Chlorocebus sabaeus PPP2R5E (Serine/threonine-protein phosphatase 2A 56 kDa regulatory subunit)

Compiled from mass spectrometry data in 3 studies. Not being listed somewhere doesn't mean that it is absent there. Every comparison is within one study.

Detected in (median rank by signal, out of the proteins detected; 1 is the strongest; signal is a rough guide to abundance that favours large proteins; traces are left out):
• Vero E6 cells; rank 1600 of 5100 (2 studies, 1100 to 2100)
• Vero E6 cells (Chlorocebus sabaeus with Severe acute respiratory syndrome coronavirus 2); rank 2000 of 5200 (2 studies, 1800 to 2100)
• COS-7 cells; rank 3200 of 7900 (1 study)